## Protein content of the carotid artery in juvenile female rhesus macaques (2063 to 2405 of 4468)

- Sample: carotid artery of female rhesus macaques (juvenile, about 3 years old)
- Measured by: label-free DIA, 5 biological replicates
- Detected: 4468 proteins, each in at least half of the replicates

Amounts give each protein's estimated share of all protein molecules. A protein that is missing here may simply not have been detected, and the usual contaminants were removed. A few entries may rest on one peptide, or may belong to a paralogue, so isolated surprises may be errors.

| gene or accession | description | abundance (ppm) | seen in |
| --- | --- | --- | --- |
| CSE1L | Exportin-2 | 10 | 5/5 |
| YARS1 | Tyrosine--tRNA ligase | 10 | 5/5 |
| NCK1 | Cytoplasmic protein | 10 | 5/5 |
| DNAJB1 | DnaJ heat shock protein family (Hsp40) member B1 | 10 | 5/5 |
| RASA1 | Ras GTPase-activating protein 1 | 10 | 4/5 |
| SFXN1 | Sidoreflexin | 10 | 4/5 |
| H9EXZ7 |  | 10 | 5/5 |
| EGK_00225 | Serine/threonine-protein kinase mTOR | 10 | 5/5 |
| EGK_08845 | Microtubule-associated protein | 10 | 4/5 |
| YTHDF3 | YTH domain-containing family protein | 10 | 5/5 |
| A0A1D5RJP1 |  | 10 | 5/5 |
| UBE2Z | Ubiquitin-conjugating enzyme E2 Z | 10 | 5/5 |
| VPS8 | Vacuolar protein sorting-associated protein 8 homolog | 10 | 4/5 |
| NUBP2 | NUBP iron-sulfur cluster assembly factor 2, cytosolic | 10 | 5/5 |
| CRELD1 | protein disulfide-isomerase | 10 | 4/5 |
| F6W2W2 |  | 10 | 5/5 |
| SSH3 | protein-serine/threonine phosphatase | 10 | 5/5 |
| STRN3 | Striatin-3 | 10 | 5/5 |
| COA6 | Cytochrome c oxidase assembly factor 6 homolog | 10 | 5/5 |
| MCTS1 | Malignant T-cell-amplified sequence | 10 | 5/5 |
| NENF | Neudesin | 10 | 5/5 |
| A0A1D5R6X7 |  | 10 | 5/5 |
| LRRC17 | Leucine-rich repeat-containing protein 17 | 10 | 5/5 |
| BAZ1B | Tyrosine-protein kinase BAZ1B | 10 | 5/5 |
| EGK_07808 | IF rod domain-containing protein | 10 | 4/5 |
| SAFB2 | Scaffold attachment factor B2 | 10 | 5/5 |
| EGK_05097 | Vitellogenin domain-containing protein | 10 | 4/5 |
| EGK_01855 | Niban 1/2/3 domain-containing protein | 10 | 5/5 |
| LOC713027 | Alpha-amylase | 10 | 5/5 |
| A0A1D5R044 |  | 10 | 5/5 |
| PHPT1 | 14 kDa phosphohistidine phosphatase | 10 | 5/5 |
| A0A1D5RGV2 | Ig-like domain-containing protein | 10 | 3/5 |
| TSG101 | Tumor susceptibility 101 | 10 | 5/5 |
| Q6H2Y0 | Beta-actin | 10 | 5/5 |
| F6S3T8 |  | 10 | 5/5 |
| EIF5B | Eukaryotic translation initiation factor 5B | 10 | 5/5 |
| SPAG9 | C-Jun-amino-terminal kinase-interacting protein 4 | 10 | 5/5 |
| NRM | Nurim | 10 | 5/5 |
| PCDH7 | Protocadherin-7 isoform c | 10 | 5/5 |
| ANP32B | Acidic leucine-rich nuclear phosphoprotein 32 family member | 10 | 5/5 |
| HCFC1 | Host cell factor 1 | 10 | 5/5 |
| ALDH1A3 | Aldehyde dehydrogenase 1 family member A3 | 10 | 5/5 |
| A0A1D5Q2L0 |  | 10 | 5/5 |
| GIMAP4 | GTPase, IMAP family member 4 | 10 | 5/5 |
| GPHN | Gephyrin | 10 | 5/5 |
| Mamu-B | MHC class I antigen | 10 | 5/5 |
| PALM | Paralemmin-1 | 10 | 5/5 |
| A0A1D5QJJ3 |  | 10 | 5/5 |
| A0A1D5RB93 |  | 10 | 5/5 |
| TNPO3 | Transportin-3 | 10 | 5/5 |
| EDF1 | Endothelial differentiation-related factor 1 | 10 | 5/5 |
| ERC1 | ELKS/RAB6-interacting/CAST family member 1 | 10 | 5/5 |
| CYP27A1 | Cytochrome P450 family 27 subfamily A member 1 | 10 | 5/5 |
| RTCA | RNA 3'-terminal phosphate cyclase | 10 | 5/5 |
| F7CKN8 |  | 10 | 5/5 |
| SACM1L | Phosphatidylinositol-3-phosphatase SAC1 | 10 | 5/5 |
| KLKB1 | Plasma kallikrein | 10 | 5/5 |
| A0A1D5Q3I6 |  | 10 | 5/5 |
| OPA1 | Dynamin-like GTPase OPA1, mitochondrial | 10 | 5/5 |
| GNG10 | Guanine nucleotide-binding protein subunit gamma | 10 | 4/5 |
| EGK_21164 | Ig-like domain-containing protein | 10 | 5/5 |
| A0A1D5Q043 |  | 10 | 5/5 |
| LOC714001 | Histone H2B | 10 | 5/5 |
| LRRFIP2 | Leucine-rich repeat flightless-interacting protein 2 | 10 | 5/5 |
| HS1BP3 | HCLS1-binding protein 3 | 10 | 5/5 |
| COPS8 | COP9 signalosome complex subunit 8 | 10 | 5/5 |
| DNAJA2 | DnaJ homolog subfamily A member 2 | 10 | 5/5 |
| NUP93 | Nuclear pore complex protein Nup93 | 10 | 5/5 |
| EGK_20075 | Factor VII-activating protease | 10 | 5/5 |
| MRPL39 | Large ribosomal subunit protein mL39 | 10 | 5/5 |
| GAMT | Guanidinoacetate N-methyltransferase | 10 | 5/5 |
| DRG1 | Developmentally regulated GTP binding protein 1 | 10 | 5/5 |
| PLD3 | 5'-3' exonuclease PLD3 | 10 | 5/5 |
| ANK2 | Ankyrin 2 | 10 | 5/5 |
| GAPVD1 | GTPase-activating protein and VPS9 domain-containing protein 1 | 10 | 5/5 |
| EPM2AIP1 | EPM2A interacting protein 1 | 10 | 5/5 |
| RPRD1B | Regulation of nuclear pre-mRNA domain-containing protein | 10 | 5/5 |
| F6XY31 |  | 10 | 5/5 |
| MMUT | Methylmalonyl-CoA mutase, mitochondrial | 10 | 5/5 |
| B3GLCT | Beta-1,3-glucosyltransferase | 10 | 5/5 |
| A0A1D5R913 |  | 10 | 5/5 |
| A0A1D5R0P8 |  | 10 | 5/5 |
| A0A1D5QJU5 |  | 10 | 5/5 |
| ZNF598 | RING-type E3 ubiquitin transferase | 10 | 3/5 |
| PDXDC1 | Pyridoxal-dependent decarboxylase domain-containing protein 1 | 9.9 | 5/5 |
| CAB39L | Calcium binding protein 39 like | 9.9 | 5/5 |
| THUMPD1 | THUMP domain-containing protein 1 | 9.9 | 5/5 |
| FAT4 | Protocadherin Fat 4 | 9.9 | 5/5 |
| IGSF9 | Protein turtle homolog A | 9.9 | 4/5 |
| TOMM40 | Mitochondrial import receptor subunit TOM40 homolog | 9.9 | 5/5 |
| FAM98B | Family with sequence similarity 98 member B | 9.9 | 5/5 |
| IMPDH2 | Inosine-5'-monophosphate dehydrogenase | 9.9 | 5/5 |
| A0A1D5Q086 | Cap binding complex dependent translation initiation factor | 9.9 | 5/5 |
| HYOU1 | Hypoxia up-regulated protein 1 | 9.9 | 5/5 |
| F7BPT8 |  | 9.8 | 5/5 |
| CLPP | ATP-dependent Clp protease proteolytic subunit | 9.8 | 5/5 |
| A0A1D5R9F9 |  | 9.8 | 5/5 |
| LOC711061 | All-trans-retinol dehydrogenase [NAD(+)] ADH7 | 9.8 | 5/5 |
| IDE | Insulin-degrading enzyme | 9.8 | 5/5 |
| DPM1 | Dolichol-phosphate mannosyltransferase subunit 1 | 9.8 | 5/5 |
| LOC714514 | Complement C3 | 9.8 | 5/5 |
| RGS3 | Regulator of G-protein signaling 3 | 9.8 | 4/5 |
| APOOL | MICOS complex subunit | 9.8 | 5/5 |
| F6Y5F5 |  | 9.8 | 5/5 |
| PTBP2 | Polypyrimidine tract-binding protein 2 | 9.8 | 5/5 |
| SRP14 | Signal recognition particle 14 kDa protein | 9.8 | 5/5 |
| PI15 | Peptidase inhibitor 15 | 9.8 | 5/5 |
| A0A1D5R708 |  | 9.8 | 5/5 |
| SMOC1 | SPARC related modular calcium binding 1 | 9.7 | 5/5 |
| PARS2 | Probable proline--tRNA ligase, mitochondrial | 9.7 | 5/5 |
| LMAN1 | Lectin, mannose binding 1 | 9.7 | 5/5 |
| PAIP1 | Polyadenylate-binding protein-interacting protein 1 | 9.7 | 5/5 |
| ACSM5 | medium-chain acyl-CoA ligase | 9.7 | 3/5 |
| MACF1 | Microtubule actin crosslinking factor 1 | 9.7 | 5/5 |
| A0A1D5QLH9 |  | 9.7 | 5/5 |
| COPS2 | COP9 signalosome complex subunit 2 | 9.7 | 5/5 |
| A0A1D5Q3T2 |  | 9.7 | 5/5 |
| ARHGEF17 | Rho guanine nucleotide exchange factor 17 | 9.7 | 5/5 |
| A0A1D5RB13 |  | 9.7 | 5/5 |
| PRAF2 | PRA1 family protein | 9.7 | 3/5 |
| EGK_10683 | Hormone-sensitive lipase | 9.7 | 5/5 |
| A0A1D5R0R4 |  | 9.7 | 5/5 |
| RHAG | Ammonium transporter Rh type A | 9.7 | 5/5 |
| FILIP1 | Filamin A interacting protein 1 | 9.7 | 5/5 |
| PER1 | Period circadian regulator 1 | 9.6 | 5/5 |
| DAZAP1 | DAZ-associated protein 1 | 9.6 | 5/5 |
| ZPR1 | Zinc finger protein ZPR1 | 9.6 | 5/5 |
| TRIO | non-specific serine/threonine protein kinase | 9.6 | 5/5 |
| TM9SF2 | Transmembrane 9 superfamily member | 9.6 | 5/5 |
| ATP5MJ | ATP synthase membrane subunit j | 9.6 | 4/5 |
| FHL3 | Four and a half LIM domains protein 3 | 9.6 | 5/5 |
| PTGR2 | Prostaglandin reductase 2 | 9.6 | 5/5 |
| DYSF | Dysferlin | 9.6 | 5/5 |
| MRI1 | Methylthioribose-1-phosphate isomerase | 9.6 | 5/5 |
| ITGB4 | Integrin beta | 9.6 | 5/5 |
| A0A1D5Q0P9 |  | 9.6 | 5/5 |
| EPN1 | Epsin 1 | 9.5 | 5/5 |
| PDPR | Pyruvate dehydrogenase phosphatase regulatory subunit, mitochondrial | 9.5 | 5/5 |
| NAXD | ATP-dependent (S)-NAD(P)H-hydrate dehydratase | 9.5 | 5/5 |
| CAB39 | Calcium-binding protein 39 | 9.5 | 5/5 |
| CHP1 | Calcineurin like EF-hand protein 1 | 9.5 | 5/5 |
| A0A1D5Q335 |  | 9.5 | 5/5 |
| F7B2E3 |  | 9.5 | 5/5 |
| USP9X | ubiquitinyl hydrolase 1 | 9.5 | 5/5 |
| CSDE1 | Cold shock domain-containing protein E1 | 9.5 | 5/5 |
| SNX27 | Sorting nexin-27 | 9.5 | 5/5 |
| VPS24 | Charged multivesicular body protein 3 isoform 1 | 9.4 | 5/5 |
| CTBP2 | C-terminal-binding protein 2 | 9.4 | 5/5 |
| CKAP4 | Cytoskeleton-associated protein 4 | 9.4 | 4/5 |
| DYNLT3 | Dynein light chain Tctex-type 3 | 9.4 | 5/5 |
| EGK_08731 | Signal transducer and activator of transcription | 9.4 | 5/5 |
| GCDH | Glutaryl-CoA dehydrogenase, mitochondrial | 9.4 | 5/5 |
| PECAM1 | Platelet endothelial cell adhesion molecule | 9.4 | 5/5 |
| DHRS7 | Dehydrogenase/reductase SDR family member 7 | 9.4 | 5/5 |
| FNDC1 | Fibronectin type III domain-containing protein 1 | 9.4 | 5/5 |
| EGK_01256 | 26S proteasome non-ATPase regulatory subunit 4 | 9.4 | 5/5 |
| TRAPPC3 | Trafficking protein particle complex subunit | 9.4 | 5/5 |
| ERN1 | Serine/threonine-protein kinase/endoribonuclease IRE1 | 9.4 | 5/5 |
| SEPTIN6 | Septin | 9.4 | 5/5 |
| F7FA51 |  | 9.4 | 5/5 |
| F7DT48 |  | 9.4 | 5/5 |
| ACSF2 | Medium-chain acyl-CoA ligase ACSF2, mitochondrial | 9.4 | 5/5 |
| PLBD1 | Phospholipase B-like | 9.4 | 5/5 |
| A0A1D5Q5U2 |  | 9.4 | 5/5 |
| RAB34 | Ras-related protein Rab-34 | 9.4 | 5/5 |
| ADCY5 | Adenylate cyclase type 5 | 9.4 | 5/5 |
| MXRA5 | Matrix remodeling associated 5 | 9.4 | 5/5 |
| SORD | Sorbitol dehydrogenase | 9.4 | 5/5 |
| PIP4K2A | Phosphatidylinositol 5-phosphate 4-kinase type-2 alpha | 9.4 | 5/5 |
| A0A1D5RL12 |  | 9.4 | 5/5 |
| VPS13C | Vacuolar protein sorting 13 homolog C | 9.4 | 5/5 |
| COX16 | Cytochrome c oxidase assembly protein COX16 homolog, mitochondrial | 9.4 | 5/5 |
| RAP2B | Ras-related protein Rap-2 | 9.3 | 5/5 |
| A0A0H4LDQ5 | Immunglobulin light chain variable region | 9.3 | 4/5 |
| CNPY4 | Canopy FGF signaling regulator 4 | 9.3 | 5/5 |
| F6XLX1 |  | 9.3 | 5/5 |
| ICAM1 | Intercellular adhesion molecule 1 | 9.3 | 5/5 |
| CGGBP1 | CGG triplet repeat-binding protein 1 | 9.3 | 5/5 |
| EGK_02313 | Double-stranded RNA-binding protein Staufen homolog 1 | 9.3 | 5/5 |
| LOC694781 | Uncharacterized protein | 9.3 | 5/5 |
| F7HI13 |  | 9.3 | 5/5 |
| SEC24D | SEC24 homolog D, COPII coat complex component | 9.3 | 5/5 |
| SSBP1 | Single-stranded DNA-binding protein, mitochondrial | 9.3 | 5/5 |
| MRPS36 | 28S ribosomal protein S36, mitochondrial | 9.3 | 5/5 |
| EIF3B | Eukaryotic translation initiation factor 3 subunit B | 9.3 | 5/5 |
| CDV3 | Protein CDV3 homolog isoform b | 9.2 | 5/5 |
| ALYREF | Aly/REF export factor | 9.2 | 5/5 |
| BRK1 | Protein BRICK1 | 9.2 | 5/5 |
| CUL1 | Cullin-1 | 9.2 | 5/5 |
| ND1 | NADH-ubiquinone oxidoreductase chain 1 | 9.2 | 5/5 |
| RBPMS2 | RNA binding protein, mRNA processing factor 2 | 9.2 | 5/5 |
| PAM | Peptidylglycine alpha-amidating monooxygenase | 9.2 | 5/5 |
| EGK_05571 | U5 small nuclear ribonucleoprotein 200 kDa helicase | 9.2 | 5/5 |
| OSTF1 | Osteoclast-stimulating factor 1 | 9.2 | 5/5 |
| FARSA | Phenylalanine--tRNA ligase alpha subunit | 9.2 | 5/5 |
| EGK_06964 | Probable ATP-dependent RNA helicase DDX6 | 9.2 | 5/5 |
| A0A1D5RGV4 |  | 9.2 | 5/5 |
| TPP2 | Tripeptidyl-peptidase 2 | 9.2 | 5/5 |
| EGK_12449 | DnaJ homolog subfamily A member 3, mitochondrial | 9.2 | 5/5 |
| EPS15L1 | Epidermal growth factor receptor substrate 15-like 1 | 9.2 | 5/5 |
| STUB1 | E3 ubiquitin-protein ligase CHIP | 9.2 | 5/5 |
| PKDCC | Extracellular tyrosine-protein kinase PKDCC | 9.2 | 4/5 |
| NOP56 | Nucleolar protein 56 | 9.2 | 5/5 |
| MUCL1 | Mucin-like 1 | 9.2 | 5/5 |
| A0A1D5R436 |  | 9.1 | 5/5 |
| EGK_05707 | Ig-like domain-containing protein | 9.1 | 4/5 |
| KANK1 | KN motif and ankyrin repeat domains 1 | 9.1 | 5/5 |
| F6S5A2 |  | 9.1 | 5/5 |
| EIF2S3 | protein-synthesizing GTPase | 9.1 | 5/5 |
| LIN7A | Protein lin-7 homolog | 9.1 | 5/5 |
| APIP | Methylthioribulose-1-phosphate dehydratase | 9.1 | 5/5 |
| F7HMJ1 |  | 9.1 | 5/5 |
| EGK_02625 | Mitochondrial antiviral-signaling protein | 9.1 | 5/5 |
| ASL | Argininosuccinate lyase | 9.1 | 5/5 |
| HEXA | Beta-hexosaminidase | 9.1 | 5/5 |
| F7GWU2 |  | 9.1 | 5/5 |
| GNG7 | Guanine nucleotide-binding protein subunit gamma | 9.1 | 5/5 |
| UFL1 | E3 UFM1-protein ligase 1 | 9.1 | 5/5 |
| F7HJF7 |  | 9.1 | 5/5 |
| ABI1 | Abl interactor 1 | 9 | 5/5 |
| NDUFB7 | NADH dehydrogenase [ubiquinone] 1 beta subcomplex subunit 7 | 9 | 5/5 |
| A0A1D5RAZ0 |  | 9 | 5/5 |
| PRKRA | Protein activator of interferon induced protein kinase EIF2AK2 | 9 | 5/5 |
| NDUFA11 | NADH dehydrogenase [ubiquinone] 1 alpha subcomplex subunit 11 | 9 | 5/5 |
| SUN1 | SUN domain-containing protein 1 isoform a | 9 | 5/5 |
| A0A1D5QXN2 |  | 9 | 5/5 |
| A0A1D5QBF5 |  | 9 | 5/5 |
| BAG2 | BAG family molecular chaperone regulator 2 | 9 | 5/5 |
| A0A1D5R519 |  | 9 | 4/5 |
| EPS8 | Epidermal growth factor receptor kinase substrate 8 | 9 | 3/5 |
| TP53RK | non-specific serine/threonine protein kinase | 9 | 5/5 |
| PPM1B | Protein phosphatase 1B | 9 | 5/5 |
| FCGRT | IgG receptor FcRn large subunit p51 | 9 | 5/5 |
| PDK3 | Protein-serine/threonine kinase | 9 | 5/5 |
| CPT2 | Carnitine O-palmitoyltransferase 2, mitochondrial | 9 | 5/5 |
| KIAA1671 | KIAA1671 | 9 | 5/5 |
| KIF13B | Kinesin family member 13B | 9 | 5/5 |
| DHRS1 | Dehydrogenase/reductase SDR family member 1 | 9 | 5/5 |
| MICAL2 | F-actin monooxygenase | 9 | 5/5 |
| PLS1 | Plastin 1 | 9 | 5/5 |
| F6UG50 |  | 9 | 5/5 |
| SNRPA1 | Small nuclear ribonucleoprotein polypeptide A' | 9 | 5/5 |
| F6RA20 |  | 8.9 | 5/5 |
| EGK_09273 | von Willebrand factor A domain-containing protein 8 | 8.9 | 5/5 |
| SYNGR2 | Synaptogyrin | 8.9 | 4/5 |
| MCFD2 | Multiple coagulation factor deficiency 2, ER cargo receptor complex subunit | 8.9 | 5/5 |
| CD63 | Tetraspanin | 8.9 | 5/5 |
| INMT | Indolethylamine N-methyltransferase isoform 1 | 8.9 | 5/5 |
| F7H9D3 |  | 8.9 | 5/5 |
| EGK_03970 | Acyl-CoA synthetase short-chain family member 3, mitochondrial | 8.9 | 5/5 |
| TJP1 | Zona occludens protein 1 | 8.9 | 5/5 |
| PCNP | PEST proteolytic signal-containing nuclear protein | 8.9 | 4/5 |
| A0A1D5Q1W7 |  | 8.9 | 4/5 |
| A0A1D5QEJ1 |  | 8.9 | 4/5 |
| NDUFB3 | NADH dehydrogenase [ubiquinone] 1 beta subcomplex subunit 3 | 8.8 | 5/5 |
| XPNPEP1 | Xaa-Pro aminopeptidase 1 | 8.8 | 5/5 |
| SH3GLB1 | Endophilin-B1 | 8.8 | 5/5 |
| PTGFRN | Prostaglandin F2 receptor negative regulator | 8.8 | 5/5 |
| EWSR1 | RNA-binding protein EWS | 8.8 | 5/5 |
| A0A1D5Q808 |  | 8.8 | 5/5 |
| NAA15 | N-alpha-acetyltransferase 15, NatA auxiliary subunit | 8.8 | 5/5 |
| F7HPF0 |  | 8.8 | 5/5 |
| F7GZF7 |  | 8.8 | 5/5 |
| A0A1D5QFL2 |  | 8.8 | 5/5 |
| BCR | BCR activator of RhoGEF and GTPase | 8.8 | 5/5 |
| RCC2 | Protein RCC2 | 8.8 | 5/5 |
| C1QB | Complement C1q B chain | 8.8 | 5/5 |
| F6T624 |  | 8.7 | 5/5 |
| GATM | Glycine amidinotransferase | 8.7 | 5/5 |
| NT5C2 | Cytosolic purine 5'-nucleotidase | 8.7 | 5/5 |
| TMEM126A | Transmembrane protein 126A | 8.7 | 4/5 |
| NUDC | Nuclear migration protein nudC | 8.7 | 5/5 |
| SMAP1 | Succinate dehydrogenase complex assembly factor 4 | 8.7 | 5/5 |
| FNBP1L | Protein Dr1 | 8.7 | 3/5 |
| EGK_02838 | Ig-like domain-containing protein | 8.7 | 4/5 |
| A0A1D5QEF1 |  | 8.7 | 5/5 |
| USP7 | Ubiquitin carboxyl-terminal hydrolase 7 | 8.7 | 5/5 |
| PSMD13 | 26S proteasome non-ATPase regulatory subunit 13 | 8.7 | 5/5 |
| TRIM47 | E3 ubiquitin-protein ligase TRIM47 | 8.7 | 5/5 |
| TCEA1 | Transcription elongation factor | 8.7 | 5/5 |
| CPT1A | Carnitine O-palmitoyltransferase 1, liver isoform | 8.7 | 5/5 |
| ERICH4 | 2-oxoisovalerate dehydrogenase subunit alpha | 8.6 | 5/5 |
| DHRS4 | Dehydrogenase/reductase SDR family member 4 | 8.6 | 5/5 |
| SETD7 | Histone-lysine N-methyltransferase SETD7 | 8.6 | 5/5 |
| STAM | Signal transducing adapter molecule 1 | 8.6 | 5/5 |
| F7HNJ3 |  | 8.6 | 5/5 |
| GMPS | GMP synthase [glutamine-hydrolyzing] | 8.6 | 5/5 |
| MAN2B1 | Alpha-mannosidase | 8.6 | 5/5 |
| A0A1D5QA53 |  | 8.6 | 5/5 |
| A0A1D5Q0H3 |  | 8.6 | 4/5 |
| KLHDC4 | Kelch domain containing 4 | 8.6 | 5/5 |
| GCLC | Glutamate--cysteine ligase | 8.6 | 5/5 |
| A0A1D5Q0S1 |  | 8.6 | 5/5 |
| A0A1D5Q145 |  | 8.6 | 4/5 |
| A0A1D5RKV9 |  | 8.6 | 5/5 |
| SLC25A46 | Mitochondrial outer membrane protein SLC25A46 | 8.6 | 5/5 |
| COPS6 | COP9 signalosome complex subunit 6 | 8.6 | 5/5 |
| GTF2I | General transcription factor II-I | 8.6 | 5/5 |
| LOC721200 | Uncharacterized protein | 8.5 | 5/5 |
| CTPS2 | CTP synthase | 8.5 | 5/5 |
| STRN | Striatin | 8.5 | 5/5 |
| F6ZWW4 |  | 8.5 | 4/5 |
| EGK_03108 | NADH dehydrogenase [ubiquinone] 1 alpha subcomplex subunit 6 | 8.5 | 5/5 |
| PRPF19 | Pre-mRNA-processing factor 19 | 8.5 | 5/5 |
| RCN2 | Reticulocalbin-3 | 8.5 | 5/5 |
| AASDHPPT | L-aminoadipate-semialdehyde dehydrogenase-phosphopantetheinyl transferase | 8.5 | 5/5 |
| ILVBL | 2-hydroxyacyl-CoA lyase 2 | 8.5 | 4/5 |
| TOMM70 | Mitochondrial import receptor subunit TOM70 | 8.5 | 5/5 |
| WRNIP1 | ATPase WRNIP1 | 8.5 | 4/5 |
| A0A1D5Q3N7 |  | 8.5 | 5/5 |
| PON1 | Paraoxonase | 8.5 | 5/5 |
| F6TG20 |  | 8.5 | 5/5 |
| A0A1D5QYT5 |  | 8.5 | 5/5 |
| CSNK1D | non-specific serine/threonine protein kinase | 8.5 | 5/5 |
| LYZF1 | Lysozyme C | 8.5 | 5/5 |
| PBLD | Phenazine biosynthesis-like domain-containing protein | 8.5 | 5/5 |
| RAP1GDS1 | Rap1 GTPase-GDP dissociation stimulator 1 | 8.5 | 5/5 |
| RALA | small monomeric GTPase | 8.5 | 5/5 |
| CCDC93 | Coiled-coil domain-containing protein 93 | 8.5 | 5/5 |
| EGK_08185 | Netrin-1 | 8.5 | 5/5 |
| GCAT | 2-amino-3-ketobutyrate coenzyme A ligase, mitochondrial | 8.5 | 4/5 |
| F7F8K7 |  | 8.5 | 5/5 |
| UGGT1 | UDP-glucose ceramide glucosyltransferase-like 1 | 8.5 | 5/5 |
| F7F880 |  | 8.4 | 5/5 |
| UCHL3 | Ubiquitin carboxyl-terminal hydrolase | 8.4 | 5/5 |
| GSPT1 | G1 to S phase transition 1 | 8.4 | 5/5 |
| IRF3 | Interferon regulatory factor 3 | 8.4 | 4/5 |
| HIBCH | 3-hydroxyisobutyryl-CoA hydrolase | 8.4 | 5/5 |
| HSD17B4 | Peroxisomal multifunctional enzyme type 2 | 8.4 | 5/5 |
| ATP1B3 | Sodium/potassium-transporting ATPase subunit beta | 8.4 | 5/5 |
| A0A1D5RGM3 |  | 8.4 | 5/5 |
| A0A1D5RHR8 |  | 8.4 | 5/5 |
| PSME2 | Proteasome activator complex subunit 2 | 8.4 | 5/5 |
| RAB3D | Ras-related protein Rab-3 | 8.4 | 5/5 |
| PSMD12 | 26S proteasome non-ATPase regulatory subunit 12 | 8.4 | 5/5 |
| NEK7 | NEK6-subfamily protein kinase | 8.4 | 5/5 |
| SNX13 | Sorting nexin-13 | 8.4 | 5/5 |
| A0A1D5RAX2 |  | 8.4 | 5/5 |
| A0A1D5QCP1 |  | 8.3 | 5/5 |
| LYPLA2 | palmitoyl-protein hydrolase | 8.3 | 5/5 |
| NUDT2 | Bis(5'-nucleosyl)-tetraphosphatase [asymmetrical] | 8.3 | 5/5 |
| SORT1 | Sortilin | 8.3 | 5/5 |
| ARFGAP3 | ADP-ribosylation factor GTPase-activating protein 3 | 8.3 | 5/5 |